Title: TGGT1_211290 (rhoptry protein ROP15), Toxoplasma gondii

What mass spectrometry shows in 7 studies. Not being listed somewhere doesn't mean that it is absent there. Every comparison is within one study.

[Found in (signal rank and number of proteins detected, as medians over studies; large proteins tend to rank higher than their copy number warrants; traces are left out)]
* tachyzoites; no. 400 of 4400 (3 studies, 380 to 460)
* cultured cells; no. 470 of 2600 (1 study)

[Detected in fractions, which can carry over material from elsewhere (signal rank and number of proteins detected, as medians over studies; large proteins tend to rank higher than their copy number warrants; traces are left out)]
* tachyzoites, secreted proteins; no. 83 of 610 (1 study)
* tachyzoites, vesicle-depleted supernatant; no. 140 of 510 (1 study)

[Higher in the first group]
* cultured human cells; Toxoplasma gondii infection vs uninfected: quantified only in infected (n=6)

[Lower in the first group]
* Toxoplasma gondii tachyzoites (RH dKU80 background) complemented with TgPRO, grown in human fibroblasts and isolated; RNA-binding-deficient TgPRO mutant vs wild-type TgPRO, both at ambient 21% oxygen: 1.7x (n=3)
* Toxoplasma gondii tachyzoites (RH dKU80 background) complemented with TgPRO, grown in human fibroblasts and isolated; RNA-binding-deficient TgPRO mutant vs wild-type TgPRO, both at reduced 1% oxygen: 1.7x (n=3)